**Streptococcus pneumoniae nox – NADH oxidase**

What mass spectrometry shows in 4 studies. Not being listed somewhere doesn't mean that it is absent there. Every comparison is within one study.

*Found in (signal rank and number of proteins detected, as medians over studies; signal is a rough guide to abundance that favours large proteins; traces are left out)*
cultured cells | rank 54 of 1100 (4 studies, 22 to 86)

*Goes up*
cultures of Streptococcus pneumoniae strain 4559; RPMI with galactose vs serum: 1.8× (n=6)
cultures of Streptococcus pneumoniae strain 947; RPMI with glucose vs serum: 2.1× (n=6)
cultures of Streptococcus pneumoniae strain 947; RPMI with galactose vs serum: 2.5× (n=6)